Title: Amuc_2051 Glutamate dehydrogenase, Akkermansia muciniphila [B2UP90]

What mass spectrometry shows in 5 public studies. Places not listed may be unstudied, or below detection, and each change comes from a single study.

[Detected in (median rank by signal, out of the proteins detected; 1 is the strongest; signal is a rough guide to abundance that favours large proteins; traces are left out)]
cultured cells: no. 84 of 710 (3 studies, 45 to 99)
feces (Mus musculus with Bacteroides caecimuris with Akkermansia muciniphila): no. 640 of 3900 (1 study)

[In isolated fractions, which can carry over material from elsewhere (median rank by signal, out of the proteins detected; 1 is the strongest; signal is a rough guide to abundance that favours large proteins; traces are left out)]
cultured cells, EV-free supernatant: no. 97 of 1000 (1 study)

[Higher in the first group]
added Akkermansia muciniphila vs Bacteroides caecimuris alone, in control mice [feces of gnotobiotic mice colonized with Bacteroides caecimuris]: quantified only in wild type, +Akkermansia (n=6)
added Akkermansia muciniphila vs Bacteroides caecimuris alone, in Hsp60-deleted mice [feces of gnotobiotic mice colonized with Bacteroides caecimuris]: quantified only in Hsp60 deletion, +Akkermansia (n=6)

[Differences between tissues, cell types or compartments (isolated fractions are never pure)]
extracellular vesicles vs EV-free supernatant [secreted fractions of Akkermansia muciniphila culture medium]: 17-fold lower (n=3)